## PTPN3 (Tyrosine-protein phosphatase non-receptor type), Chlorocebus sabaeus

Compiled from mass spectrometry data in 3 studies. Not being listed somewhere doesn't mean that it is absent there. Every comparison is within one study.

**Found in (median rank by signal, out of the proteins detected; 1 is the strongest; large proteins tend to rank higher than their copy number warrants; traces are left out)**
* Vero E6 cells; no. 2800 of 5100 (2 studies, 1600 to 4000)
* Vero E6 cells (Chlorocebus sabaeus with Severe acute respiratory syndrome coronavirus 2); no. 3400 of 5200 (2 studies, 2600 to 4100)
* COS-7 cells; no. 5000 of 7900 (1 study)